## Predicted protein (F2DHC4) in Hordeum vulgare

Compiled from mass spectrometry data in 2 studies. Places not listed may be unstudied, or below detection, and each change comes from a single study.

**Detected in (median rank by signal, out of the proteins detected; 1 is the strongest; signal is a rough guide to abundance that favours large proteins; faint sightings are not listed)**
- root: #520 of 1900 (1 study)
- shoot: #610 of 1800 (1 study)
- root tip: #1200 of 3900 (1 study)

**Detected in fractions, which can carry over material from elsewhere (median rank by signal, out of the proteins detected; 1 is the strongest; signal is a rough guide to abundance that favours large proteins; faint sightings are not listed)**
- root tip, chromosome-depleted fraction: #1000 of 4200 (1 study)